Gallus gallus SEC63 domain-containing protein (LOC112530170)

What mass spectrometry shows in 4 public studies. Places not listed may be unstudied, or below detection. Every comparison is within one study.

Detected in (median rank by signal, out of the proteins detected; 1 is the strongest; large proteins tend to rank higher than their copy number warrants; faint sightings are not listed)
- midbrain | rank 580 of 5800 (1 study)
- chondrogenic micromass culture | rank 1300 of 5900 (1 study)
- bursa of Fabricius (Gallus gallus with Reticuloendotheliosis virus) | rank 3000 of 5600 (1 study)

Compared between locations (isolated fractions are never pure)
- Gallus gallus embryo cells; migrasomes (collagen) vs cell body: 1.4× lower (n=3)